# Drosophila melanogaster LD29171p (Sec71)

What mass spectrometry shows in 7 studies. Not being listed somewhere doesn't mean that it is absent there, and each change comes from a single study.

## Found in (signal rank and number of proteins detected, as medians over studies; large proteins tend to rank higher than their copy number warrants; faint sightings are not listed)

  S2R+ cells — #1200 of 4200 (1 study)
  larva — #1600 of 5000 (1 study)
  prepupa — #2100 of 6900 (1 study)
  midgut — #1300 of 2400 (1 study)
  testis — #2700 of 5700 (1 study)
  head — #3000 of 5300 (3 studies, 1900 to 3000)